**GLYMA_15G115500 (Inositol-1-monophosphatase) in Glycine max [I1MFP3]**

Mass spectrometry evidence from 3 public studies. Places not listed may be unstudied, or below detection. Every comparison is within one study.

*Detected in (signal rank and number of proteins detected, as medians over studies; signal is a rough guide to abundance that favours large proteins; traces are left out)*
- leaf — rank 2400 of 7200 (1 study)
- root — rank 2600 of 5500 (1 study)

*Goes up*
- first trifoliate leaves of soybean (Williams 82) seedlings grown hydroponically | low phosphate vs high phosphate | quantified only in Low phosphate (n=3)